Title: TXNRD2 (Thioredoxin-disulfide reductase) in Gallus gallus

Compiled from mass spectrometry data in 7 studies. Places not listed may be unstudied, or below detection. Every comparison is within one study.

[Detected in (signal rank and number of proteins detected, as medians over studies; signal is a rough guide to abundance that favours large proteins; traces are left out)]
liver; #1600 of 5300 (1 study)
bursa of Fabricius (Gallus gallus with Reticuloendotheliosis virus); #2600 of 5600 (1 study)
DT40 cells; #2800 of 5100 (2 studies, 2800 to 2900)
brain; #4400 of 6300 (1 study)

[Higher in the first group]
day 6 vs day 1 of chondrogenic culture, in chondrogenic micromass cultures from chicken embryonic limb bud chondroprogenitor cells: 1.9-fold (n=3)

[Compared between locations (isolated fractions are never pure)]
migrasomes (trypsin) vs cell body, in Gallus gallus embryo cells: 2.2-fold higher (n=2)